Latent-transforming growth factor beta-binding protein 3 (Ltbp3), Mus musculus

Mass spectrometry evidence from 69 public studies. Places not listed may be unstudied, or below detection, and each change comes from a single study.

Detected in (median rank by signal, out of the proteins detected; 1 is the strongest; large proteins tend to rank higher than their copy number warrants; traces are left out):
- muscle stem cells	no. 280 of 6900 (1 study)
- tenocytes	no. 710 of 6200 (1 study)
- KPK cells	no. 680 of 3700 (1 study)
- cerebrospinal fluid	no. 570 of 1800 (1 study)
- lung fibroblasts	no. 1200 of 7100 (1 study)
- KP-1 cells	no. 930 of 3600 (1 study)
- podocytes	no. 1500 of 7400 (1 study)
- fibroblasts	no. 1800 of 7900 (1 study)
- thoracic aorta	no. 2000 of 7900 (1 study)
- TtT/GF cells	no. 1100 of 2000 (1 study)
- lung adenocarcinoma cells	no. 2000 of 5500 (1 study)
- skin fibroblasts	no. 2100 of 5400 (1 study)
- AML12 cells	no. 2600 of 5800 (2 studies, 1100 to 4100)
- cardiac outflow tract	no. 2900 of 6200 (1 study)
- NIH-3T3 cells	no. 3100 of 6800 (3 studies, 2400 to 4500)
- pancreatic cancer cells	no. 3200 of 7100 (1 study)
- subcutaneous adipose tissue	no. 4000 of 8700 (1 study)
- visceral adipose tissue	no. 4000 of 8700 (1 study)
- ML-1 cells	no. 3900 of 7100 (1 study)
- mIMCD-3 cells	no. 3300 of 5100 (2 studies, 2900 to 3700)
- brown adipose tissue	no. 4300 of 7900 (1 study)
- embryonic fibroblasts	no. 4000 of 6800 (13 studies, middle half 3300 to 4100)
- hepatoma cells	no. 4600 of 8600 (1 study)
- NSC-34 cells	no. 4000 of 6300 (1 study)
- MIN6 cells	no. 4700 of 8300 (1 study)
- cortical astrocytes	no. 4200 of 6500 (1 study)
- gonadal white adipocytes	no. 4600 of 7600 (1 study)
- ovary	no. 5000 of 7900 (1 study)
- embryo head	no. 5000 of 7400 (1 study)

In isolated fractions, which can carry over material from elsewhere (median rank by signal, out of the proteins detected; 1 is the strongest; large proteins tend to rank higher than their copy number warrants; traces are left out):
- MC3T3-E1 osteoblasts, extracellular vesicles	no. 51 of 650 (1 study)
- pancreatic cancer cells, culture medium	no. 140 of 2800 (1 study)
- 8661 pancreatic cancer cells, culture medium	no. 160 of 2600 (1 study)
- SCLC cells, extracellular vesicles	no. 210 of 2300 (1 study)
- reprogrammed hepatocytes, culture medium	no. 200 of 1700 (1 study)
- 9091 pancreatic cancer cells, culture medium	no. 430 of 2700 (1 study)
- brain endothelial cells, culture medium	no. 530 of 2000 (1 study)
- astrocytes, culture medium	no. 780 of 3400 (1 study)
- cancer-associated fibroblasts, culture medium	no. 900 of 3400 (1 study)
- dermal microvascular endothelial cells, extracellular vesicles	no. 920 of 3300 (1 study)

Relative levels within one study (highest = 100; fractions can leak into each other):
- fractions of 4T1 cells: motile vesicles 100, 2800 g pellet 32, large extracellular vesicles 16, blebbisomes 16, down to small extracellular vesicles 9

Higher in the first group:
- low-quality vs standard-quality feeder layer, medium at 6 h [conditioned medium of lethally irradiated mouse 3T3-J2 fibroblast feeder cells]: quantified only in LQ 6 h (n=3)
- low-quality vs standard-quality feeder layer, medium at 16 h [conditioned medium of lethally irradiated mouse 3T3-J2 fibroblast feeder cells]: 15× (n=3)
- obese vs lean mice, ultracentrifugation-isolated AdEVs [adipocyte-derived extracellular vesicles from epididymal white adipose tissue of male C57BL/6J mice, isolated by ultracentrifugation]: 1.5× (n=4)
- Compound 27 Elovl1 inhibitor (7 days) vs vehicle [membrane fraction of bone marrow cells from INR leukemic mice co-cultured with bone marrow endothelial cells]: 2.6× (n=3)
- D-alpha-hydroxybutyrate vs control [activated CD8+ T cells isolated from spleen and lymph nodes of mice]: quantified only in DAHB (n=3)
- DSS colitis day 10 vs healthy [decellularized extracellular matrix of colon from mice]: 1.8× (n=5)
- 50 nM rapamycin (40 h) vs DMSO in control cells [mouse EPP2 pancreatic cancer cells with doxycycline-induced Cas9]: 1.8× (n=5)
- 50 nM rapamycin (40 h) vs DMSO in Ctu1 knockout cells [mouse EPP2 pancreatic cancer cells with doxycycline-induced Cas9]: 1.9× (n=5)
- 50 nM rapamycin (40 h) vs DMSO in Elp3 knockout cells [mouse EPP2 pancreatic cancer cells with doxycycline-induced Cas9]: 1.7× (n=5)
- 6-AN/Cys@ZIF-8 (24 h) vs untreated [mouse Hepa1-6 hepatoma cells]: 1.9× (n=4)
- Kras G12D induction (doxycycline 24 h) vs uninduced [organic phase (non-RNA-bound) protein fraction (OOPS) of mouse iKras pancreatic ductal adenocarcinoma cells]: 1.5× (n=8)
- bleomycin-induced fibrosis at day 28 vs healthy day 0 [lung tissue of mice]: 2× (n=4)

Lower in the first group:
- trametinib plus nintedanib (3 days) vs untreated [secreted proteins in concentrated culture supernatant of mouse 9091 pancreatic cancer cells]: 1.7× (n=3)
- trametinib plus nintedanib (7 days) vs untreated [secreted proteins in concentrated culture supernatant of mouse 9091 pancreatic cancer cells]: 1.8× (n=3)
- oxaliplatin (50 uM, 48 h) vs vehicle [cultured dorsal root ganglion explants of adult wild-type mice]: 1.9× (n=4)
- oxaliplatin (25 uM, 48 h) vs vehicle [cultured dorsal root ganglion explants of adult wild-type mice]: 1.7× (n=4)
- day 3 vs day 0 of reprogramming, CYLD-deficient [mouse embryonic fibroblasts and early iPSC colonies during reprogramming with Yamanaka factors]: 2.3× (n=3)
- 200 nM halofuginone (5 h) vs untreated, in eIF2α S/S cells [mouse embryonic fibroblasts with wild-type eIF2α (S/S)]: 1.4× (n=2)
- 200 nM halofuginone (5 h) vs untreated, in eIF2α A/A cells [mouse embryonic fibroblasts with non-phosphorylatable eIF2α (S51A, A/A)]: 1.5× (n=2)
- medium from Atg7 knockout adipocytes vs medium from wild type adipocytes, both on high-fat diet [medium conditioned for 24 h by gonadal white adipose tissue adipocytes from high-fat-diet-fed mice]: 2.1× (n=4)
- 450 mOsm/l medium vs 350 mOsm/l control, both at 37 °C [quiescent primary lung fibroblasts from mice, grown to confluence in culture]: 1.3× (n=2)
- low arginine vs normal arginine medium, both with DMSO [mouse MBEC4 brain microvascular endothelial cells]: 2× (n=3)
- low arginine vs normal arginine medium, both with GCN2iB [mouse MBEC4 brain microvascular endothelial cells]: 2.1× (n=3)
- osmotic stress (sucrose 450 mosm/L, 24 h) vs control medium, both mock transfected [mouse embryonic fibroblast (MEF) cells]: 2× (n=5)
- osmotic stress (sucrose 450 mosm/L, 24 h) vs control medium, both Bpgm knockdown [mouse embryonic fibroblast (MEF) cells]: 3.7× (n=5)
- Ndufs4 knockout vs non-targeting control [allograft tumors of mouse melanoma cells grown in C57BL/6 mice]: 1.6× (n=4)
- valinomycin vs vehicle [mouse NIH-3T3 fibroblasts]: quantified only in DMSO control (n=3)
- BB94 vs DMSO [conditioned medium of cultured pancreatic cancer cells derived from KPCP mouse tumors]: 1.9× (n=3)

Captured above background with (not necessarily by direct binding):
- Twinkle-K320E-APEX2 vs empty vector [APEX2 proximity-labelling streptavidin pull-downs from mouse C2C12 myoblasts]: quantified only in K320E-APEX2 (n=3)
- Homer1 intrabody-TurboID vs control TurboID [biotinylated proteins captured from hippocampal CA1 pyramidal neurons of mice]: quantified only in Homer1-TurboID (n=4)
- BMAL1 pull-down vs IgG control, ZT4 [chromatin immunoprecipitates from formaldehyde-crosslinked lung of C57BL/6N mice]: 2.3× (n=3)

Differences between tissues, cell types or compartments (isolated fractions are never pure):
- MoVes vs small EVs [extracellular vesicles from mouse 4T1 breast cancer cells]: 13× higher (n=3)
- MoVes vs large EVs [extracellular vesicles from mouse 4T1 breast cancer cells]: 5.3× higher (n=3)

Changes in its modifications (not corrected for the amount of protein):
- S1139 phosphorylation (Q61810): 450 mOsm/l medium vs 350 mOsm/l control, both at 37 °C [quiescent primary lung fibroblasts from mice, grown to confluence in culture]: 1.7× lower (n=2)
- S1139 phosphorylation (Q61810): 32 °C vs 37 °C, both in 350 mOsm/l medium [quiescent primary lung fibroblasts from mice, grown to confluence in culture]: 2.7× higher (n=2)
- S1163 phosphorylation (Q61810): dexamethasone vs untreated, both unstimulated [mouse 3T3-L1 adipocytes differentiated in culture]: 11× lower (n=4)
- S493 phosphorylation (Q61810): dexamethasone vs untreated, both insulin-stimulated [mouse 3T3-L1 adipocytes differentiated in culture]: 2.8× lower (n=4)